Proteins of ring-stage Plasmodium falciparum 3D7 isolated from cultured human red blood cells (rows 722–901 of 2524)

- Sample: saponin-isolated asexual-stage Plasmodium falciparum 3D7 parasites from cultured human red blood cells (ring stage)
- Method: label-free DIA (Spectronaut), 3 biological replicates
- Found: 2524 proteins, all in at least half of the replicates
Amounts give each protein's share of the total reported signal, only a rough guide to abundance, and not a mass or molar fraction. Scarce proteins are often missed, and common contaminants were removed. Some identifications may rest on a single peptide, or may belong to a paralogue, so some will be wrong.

| rank | gene | name | matched species | abundance (ppm) |
| --- | --- | --- | --- | --- |
| 722 | PF3D7_1018300 | peptidase, putative | Plasmodium falciparum | 77 |
| 723 | PF3D7_0301700 | Plasmodium exported protein, unknown function | Plasmodium falciparum | 77 |
| 724 | PF3D7_1244100 | N-alpha-acetyltransferase 15, NatA auxiliary subunit, putative | Plasmodium falciparum | 77 |
| 725 | PF3D7_1251200 | coronin | Plasmodium falciparum | 76 |
| 726 | PF3D7_1203900 | ubiquitin-conjugating enzyme E2 | Plasmodium falciparum | 76 |
| 727 | PF3D7_1352400 | conserved Plasmodium protein, unknown function | Plasmodium falciparum | 76 |
| 728 | PSMD11 | 26S proteasome non-ATPase regulatory subunit 11 | Homo sapiens | 76 |
| 729 | GNAI2 | Guanine nucleotide-binding protein G(i) subunit alpha-2 | Homo sapiens | 76 |
| 730 | PF3D7_1320800 | dihydrolipoyllysine-residue succinyltransferase component of 2-oxoglutarate dehydrogenase complex | Plasmodium falciparum | 76 |
| 731 | ATIC | Bifunctional purine biosynthesis protein ATIC | Homo sapiens | 76 |
| 732 | EIF4A1 | Eukaryotic initiation factor 4A-I | Homo sapiens | 75 |
| 733 | PF3D7_0108300 | conserved Plasmodium protein, unknown function | Plasmodium falciparum | 75 |
| 734 | PF3D7_0108700 | secreted ookinete protein, putative | Plasmodium falciparum | 75 |
| 735 | PF3D7_0314100 | vesicle transport v-SNARE protein, putative | Plasmodium falciparum | 75 |
| 736 | PF3D7_1135100 | protein phosphatase PPM8, putative | Plasmodium falciparum | 74 |
| 737 | PF3D7_1455400 | hemolysin III | Plasmodium falciparum | 74 |
| 738 | H2BC12/H2BC11/H2BC17/… | Histone H2B type 1-K | Homo sapiens | 74 |
| 739 | PF3D7_1335300 | reticulocyte binding protein 2 homologue b | Plasmodium falciparum | 74 |
| 740 | PF3D7_0828800 | GPI-anchored micronemal antigen | Plasmodium falciparum | 74 |
| 741 | PF3D7_1135400 | conserved Plasmodium protein, unknown function | Plasmodium falciparum | 74 |
| 742 | PF3D7_1448600 | SNARE protein, putative | Plasmodium falciparum | 73 |
| 743 | PF3D7_1458000 | cysteine proteinase falcipain 1 | Plasmodium falciparum | 73 |
| 744 | PF3D7_1463900 | EF-hand calcium-binding domain-containing protein, putative | Plasmodium falciparum | 73 |
| 745 | PF3D7_0107000 | centrin-1 | Plasmodium falciparum | 73 |
| 746 | PF3D7_1234800 | splicing factor 3B subunit 3, putative | Plasmodium falciparum | 73 |
| 747 | PF3D7_1306400 | 26S protease regulatory subunit 10B, putative | Plasmodium falciparum | 73 |
| 748 | PF3D7_1463200 | replication factor C subunit 3, putative | Plasmodium falciparum | 72 |
| 749 | PF3D7_0212300 | peptide chain release factor subunit 1, putative | Plasmodium falciparum | 72 |
| 750 | PF3D7_1338300 | elongation factor 1-gamma, putative | Plasmodium falciparum | 72 |
| 751 | PF3D7_1140100 | V-type proton ATPase subunit F, putative | Plasmodium falciparum | 71 |
| 752 | YOD1 | Ubiquitin thioesterase OTU1 | Homo sapiens | 71 |
| 753 | PF3D7_0527500 | Hsc70-interacting protein | Plasmodium falciparum | 71 |
| 754 | PGRMC2 | Membrane-associated progesterone receptor component 2 | Homo sapiens | 71 |
| 755 | CALR | Calreticulin | Homo sapiens | 71 |
| 756 | PF3D7_1140200 | conserved Plasmodium protein, unknown function | Plasmodium falciparum | 71 |
| 757 | PF3D7_1474900 | trailer hitch homolog, putative | Plasmodium falciparum | 71 |
| 758 | PF3D7_1452500 | syntaxin-6, putative | Plasmodium falciparum | 71 |
| 759 | PGK1 | Phosphoglycerate kinase 1 | Homo sapiens | 71 |
| 760 | PF3D7_0621800 | nascent polypeptide-associated complex subunit alpha, putative | Plasmodium falciparum | 71 |
| 761 | GCLM | Glutamate--cysteine ligase regulatory subunit | Homo sapiens | 70 |
| 762 | PF3D7_1017500 | myosin essential light chain ELC | Plasmodium falciparum | 70 |
| 763 | PF3D7_0606800 | VFT protein | Plasmodium falciparum | 70 |
| 764 | PF3D7_1227700 | conserved Plasmodium protein, unknown function | Plasmodium falciparum | 69 |
| 765 | PF3D7_1124800 | ribosome biogenesis regulatory protein, putative | Plasmodium falciparum | 69 |
| 766 | PF3D7_1215400 | conserved Plasmodium protein, unknown function | Plasmodium falciparum | 69 |
| 767 | PF3D7_0606700 | coatomer alpha subunit, putative | Plasmodium falciparum | 69 |
| 768 | PF3D7_0501100 | heat shock protein 40, type II | Plasmodium falciparum | 69 |
| 769 | PF3D7_0317200 | cdc2-related protein kinase 4 | Plasmodium falciparum | 69 |
| 770 | POTEJ | POTE ankyrin domain family member J | Homo sapiens | 68 |
| 771 | GSTO1 | Glutathione S-transferase omega-1 | Homo sapiens | 68 |
| 772 | PF3D7_0505100 | trafficking protein particle complex subunit 8, putative | Plasmodium falciparum | 68 |
| 773 | PF3D7_0710600 | 60S ribosomal protein L34 | Plasmodium falciparum | 67 |
| 774 | PF3D7_0403200 | pre-mRNA splicing factor, putative | Plasmodium falciparum | 67 |
| 775 | BPGM | Bisphosphoglycerate mutase | Homo sapiens | 67 |
| 776 | PF3D7_0315100 | eukaryotic translation initiation factor 4E | Plasmodium falciparum | 66 |
| 777 | PF3D7_1209000 | mago-binding protein, putative | Plasmodium falciparum | 66 |
| 778 | PLP2 | Proteolipid protein 2 | Homo sapiens | 66 |
| 779 | PF3D7_0518500 | ATP-dependent RNA helicase DDX23, putative | Plasmodium falciparum | 66 |
| 780 | CCT5 | T-complex protein 1 subunit epsilon | Homo sapiens | 66 |
| 781 | PF3D7_1327800 | ribose-phosphate pyrophosphokinase, putative | Plasmodium falciparum | 65 |
| 782 | PF3D7_1419200 | thioredoxin-like protein, putative | Plasmodium falciparum | 65 |
| 783 | PF3D7_0704300 | conserved Plasmodium membrane protein, unknown function | Plasmodium falciparum | 65 |
| 784 | PF3D7_0627800 | acetyl-CoA synthetase, putative | Plasmodium falciparum | 65 |
| 785 | PF3D7_1350100 | lysine--tRNA ligase | Plasmodium falciparum | 64 |
| 786 | PF3D7_0218000 | replication factor C subunit 2, putative | Plasmodium falciparum | 64 |
| 787 | PF3D7_1474500 | splicing factor 3A subunit 1, putative | Plasmodium falciparum | 64 |
| 788 | GMPR | GMP reductase 1 | Homo sapiens | 64 |
| 789 | TCP1 | T-complex protein 1 subunit alpha | Homo sapiens | 64 |
| 790 | GNB1 | Guanine nucleotide-binding protein G(I)/G(S)/G(T) subunit beta-1 | Homo sapiens | 63 |
| 791 | CCT8 | T-complex protein 1 subunit theta | Homo sapiens | 63 |
| 792 | PF3D7_1341300 | 60S ribosomal protein L18-2, putative | Plasmodium falciparum | 63 |
| 793 | PF3D7_0410600 | conserved protein, unknown function | Plasmodium falciparum | 63 |
| 794 | PF3D7_1353100 | Plasmodium exported protein, unknown function | Plasmodium falciparum | 63 |
| 795 | DNAJB4 | DnaJ homolog subfamily B member 4 | Homo sapiens | 63 |
| 796 | PF3D7_0723400 | conserved Plasmodium protein, unknown function | Plasmodium falciparum | 62 |
| 797 | PF3D7_1218000 | thrombospondin-related apical membrane protein | Plasmodium falciparum | 62 |
| 798 | PF3D7_1428000 | conserved Plasmodium membrane protein, unknown function | Plasmodium falciparum | 62 |
| 799 | PF3D7_1402300 | 26S proteasome regulatory subunit RPN6 | Plasmodium falciparum | 62 |
| 800 | PF3D7_1114200 | GTPase-activating protein, putative | Plasmodium falciparum | 62 |
| 801 | PF3D7_0609000 | nucleoporin NUP637, putative | Plasmodium falciparum | 62 |
| 802 | PF3D7_0524000 | karyopherin beta | Plasmodium falciparum | 62 |
| 803 | CCT7 | T-complex protein 1 subunit eta | Homo sapiens | 62 |
| 804 | RNF123 | E3 ubiquitin-protein ligase RNF123 | Homo sapiens | 62 |
| 805 | PF3D7_0922100 | ubiquitin-like protein, putative | Plasmodium falciparum | 62 |
| 806 | PF3D7_0922700 | pre-mRNA-splicing factor 18, putative | Plasmodium falciparum | 62 |
| 807 | PF3D7_0716300 | conserved protein, unknown function | Plasmodium falciparum | 62 |
| 808 | CD44 | CD44 antigen | Homo sapiens | 61 |
| 809 | PF3D7_0622600 | cytochrome b-c1 complex subunit 9, putative | Plasmodium falciparum | 61 |
| 810 | PF3D7_0807300 | ras-related protein Rab-18 | Plasmodium falciparum | 60 |
| 811 | PF3D7_0405900 | apical sushi protein | Plasmodium falciparum | 60 |
| 812 | PF3D7_0513300 | purine nucleoside phosphorylase | Plasmodium falciparum | 60 |
| 813 | PF3D7_0706500 | conserved Plasmodium protein, unknown function | Plasmodium falciparum | 60 |
| 814 | FERMT3 | Fermitin family homolog 3 | Homo sapiens | 60 |
| 815 | CYB5R3 | NADH-cytochrome b5 reductase 3 | Homo sapiens | 60 |
| 816 | SVIP | Small VCP/p97-interacting protein | Homo sapiens | 60 |
| 817 | VTA1 | Vacuolar protein sorting-associated protein VTA1 homolog | Homo sapiens | 60 |
| 818 | PF3D7_1450000 | serine/threonine protein kinase, putative | Plasmodium falciparum | 60 |
| 819 | PF3D7_1472200 | histone deacetylase, putative | Plasmodium falciparum | 59 |
| 820 | PF3D7_0217800 | 40S ribosomal protein S26 | Plasmodium falciparum | 59 |
| 821 | PF3D7_0303100 | CLP1 P-loop domain-containing protein, putative | Plasmodium falciparum | 59 |
| 822 | PF3D7_1477700 | Plasmodium exported protein (PHISTa), unknown function | Plasmodium falciparum | 59 |
| 823 | PF3D7_1242300 | conserved Plasmodium membrane protein, unknown function | Plasmodium falciparum | 59 |
| 824 | PF3D7_0509000 | alpha-soluble NSF attachment protein, putative | Plasmodium falciparum | 59 |
| 825 | PF3D7_0808400 | coatomer subunit epsilon, putative | Plasmodium falciparum | 58 |
| 826 | PF3D7_1442300 | tRNA import protein tRIP | Plasmodium falciparum | 58 |
| 827 | PF3D7_0320100 | protein transport protein SEC22 | Plasmodium falciparum | 58 |
| 828 | PF3D7_0104100 | conserved Plasmodium membrane protein, unknown function | Plasmodium falciparum | 57 |
| 829 | PF3D7_0807600 | conserved Plasmodium protein, unknown function | Plasmodium falciparum | 57 |
| 830 | PF3D7_1332200 | conserved protein, unknown function | Plasmodium falciparum | 57 |
| 831 | PF3D7_1122300 | conserved Plasmodium protein, unknown function | Plasmodium falciparum | 57 |
| 832 | PF3D7_0913000 | conserved protein, unknown function | Plasmodium falciparum | 57 |
| 833 | PF3D7_1032800 | leucine-rich repeat protein | Plasmodium falciparum | 57 |
| 834 | PF3D7_1416900 | prefoldin subunit 2, putative | Plasmodium falciparum | 57 |
| 835 | PF3D7_0929200 | RNA-binding protein, putative | Plasmodium falciparum | 57 |
| 836 | PF3D7_0113900 | CX3CL1-binding protein 1 | Plasmodium falciparum | 57 |
| 837 | RAB5C | Ras-related protein Rab-5C | Homo sapiens | 57 |
| 838 | PF3D7_0720400 | apoptosis-inducing factor, putative | Plasmodium falciparum | 57 |
| 839 | PF3D7_0524500 | conserved Plasmodium protein, unknown function | Plasmodium falciparum | 57 |
| 840 | PF3D7_0508300 | triose phosphate transporter | Plasmodium falciparum | 57 |
| 841 | PF3D7_1127600 | CRAL/TRIO domain-containing protein, putative | Plasmodium falciparum | 56 |
| 842 | PRDX6 | Peroxiredoxin-6 | Homo sapiens | 56 |
| 843 | PF3D7_0514900 | conserved Plasmodium protein, unknown function | Plasmodium falciparum | 56 |
| 844 | PF3D7_0729200 | 1-cys peroxiredoxin | Plasmodium falciparum | 56 |
| 845 | NAP1L4 | Nucleosome assembly protein 1-like 4 | Homo sapiens | 56 |
| 846 | PF3D7_0603300 | dihydroorotate dehydrogenase | Plasmodium falciparum | 56 |
| 847 | SCFD1 | Sec1 family domain-containing protein 1 | Homo sapiens | 55 |
| 848 | PF3D7_1412500 | actin II | Plasmodium falciparum | 55 |
| 849 | PF3D7_1238100 | calcyclin binding protein, putative | Plasmodium falciparum | 55 |
| 850 | PF3D7_1126900 | small nuclear ribonucleoprotein F, putative | Plasmodium falciparum | 55 |
| 851 | HBQ1 | Hemoglobin subunit theta-1 | Homo sapiens | 55 |
| 852 | NSF | Vesicle-fusing ATPase | Homo sapiens | 55 |
| 853 | PF3D7_1464900 | ATP-dependent zinc metalloprotease FTSH, putative | Plasmodium falciparum | 55 |
| 854 | PF3D7_1241700 | replication factor C subunit 4, putative | Plasmodium falciparum | 55 |
| 855 | PF3D7_1125600 | conserved protein, unknown function | Plasmodium falciparum | 55 |
| 856 | GPX1 | Glutathione peroxidase 1 | Homo sapiens | 55 |
| 857 | PF3D7_0616300 | conserved Plasmodium protein, unknown function | Plasmodium falciparum | 55 |
| 858 | PF3D7_0211800 | asparagine--tRNA ligase | Plasmodium falciparum | 54 |
| 859 | PF3D7_1238800 | acyl-CoA synthetase | Plasmodium falciparum | 54 |
| 860 | UBA1 | Ubiquitin-like modifier-activating enzyme 1 | Homo sapiens | 54 |
| 861 | PF3D7_1404800 | conserved Plasmodium protein, unknown function | Plasmodium falciparum | 54 |
| 862 | NAPRT | Nicotinate phosphoribosyltransferase | Homo sapiens | 54 |
| 863 | PF3D7_0711000 | AAA family ATPase, CDC48 subfamily | Plasmodium falciparum | 54 |
| 864 | PF3D7_1316600 | choline-phosphate cytidylyltransferase | Plasmodium falciparum | 54 |
| 865 | PF3D7_1214100 | GPI ethanolamine phosphate transferase 3, putative | Plasmodium falciparum | 53 |
| 866 | PIEZO1 | Piezo-type mechanosensitive ion channel component 1 | Homo sapiens | 53 |
| 867 | PF3D7_1208600 | mitochondrial import inner membrane translocase subunit TIM10, putative | Plasmodium falciparum | 53 |
| 868 | PF3D7_0305500 | conserved Plasmodium protein, unknown function | Plasmodium falciparum | 53 |
| 869 | ATG3 | Ubiquitin-like-conjugating enzyme ATG3 | Homo sapiens | 53 |
| 870 | PF3D7_1032900 | RNA polymerase II-associated protein 1, putative | Plasmodium falciparum | 53 |
| 871 | PF3D7_1119000 | acyl-CoA-binding protein, putative | Plasmodium falciparum | 53 |
| 872 | PF3D7_0404300 | conserved Plasmodium protein, unknown function | Plasmodium falciparum | 53 |
| 873 | PF3D7_1317100 | DNA replication licensing factor MCM4 | Plasmodium falciparum | 53 |
| 874 | PF3D7_0518200 | SWIB/MDM2 domain-containing protein | Plasmodium falciparum | 52 |
| 875 | PPIA | Peptidyl-prolyl cis-trans isomerase A | Homo sapiens | 52 |
| 876 | PSMF1 | Proteasome inhibitor PI31 subunit | Homo sapiens | 52 |
| 877 | USP14 | Ubiquitin carboxyl-terminal hydrolase 14 | Homo sapiens | 52 |
| 878 | PF3D7_0830500 | sporozoite and liver stage tryptophan-rich protein, putative | Plasmodium falciparum | 52 |
| 879 | RAB18 | Ras-related protein Rab-18 | Homo sapiens | 52 |
| 880 | PF3D7_0530100 | SNARE protein, putative | Plasmodium falciparum | 52 |
| 881 | PF3D7_0820700 | 2-oxoglutarate dehydrogenase E1 component | Plasmodium falciparum | 52 |
| 882 | PF3D7_1248700 | conserved Plasmodium protein, unknown function | Plasmodium falciparum | 52 |
| 883 | PF3D7_1409600 | conserved Plasmodium protein, unknown function | Plasmodium falciparum | 52 |
| 884 | PF3D7_0819600 | conserved protein, unknown function | Plasmodium falciparum | 52 |
| 885 | PF3D7_0208100 | conserved Plasmodium protein, unknown function | Plasmodium falciparum | 52 |
| 886 | PF3D7_0306000 | conserved protein, unknown function | Plasmodium falciparum | 51 |
| 887 | PF3D7_1226600 | proliferating cell nuclear antigen 2 | Plasmodium falciparum | 51 |
| 888 | PF3D7_0308200 | T-complex protein 1 subunit eta | Plasmodium falciparum | 51 |
| 889 | PF3D7_0713700 | conserved Plasmodium protein, unknown function | Plasmodium falciparum | 51 |
| 890 | PF3D7_1353200 | membrane associated histidine-rich protein 2 | Plasmodium falciparum | 51 |
| 891 | PF3D7_1225200 | conserved Plasmodium protein, unknown function | Plasmodium falciparum | 51 |
| 892 | KEL | Kell blood group glycoprotein | Homo sapiens | 51 |
| 893 | PF3D7_1028700 | merozoite TRAP-like protein | Plasmodium falciparum | 50 |
| 894 | PF3D7_0311800 | ATP synthase F0 subunit d-like protein, putative | Plasmodium falciparum | 50 |
| 895 | PF3D7_1004400 | RNA-binding protein, putative | Plasmodium falciparum | 50 |
| 896 | PEF1 | Peflin | Homo sapiens | 50 |
| 897 | PF3D7_0513800 | ras-related protein Rab-1A | Plasmodium falciparum | 50 |
| 898 | PF3D7_0725400 | conserved Plasmodium protein, unknown function | Plasmodium falciparum | 50 |
| 899 | PF3D7_1242900 | mitochondrial import inner membrane translocase subunit TIM13, putative | Plasmodium falciparum | 49 |
| 900 | PF3D7_1316800 | protein transport protein SEC20, putative | Plasmodium falciparum | 49 |
| 901 | PF3D7_1306900 | U1 small nuclear ribonucleoprotein A, putative | Plasmodium falciparum | 49 |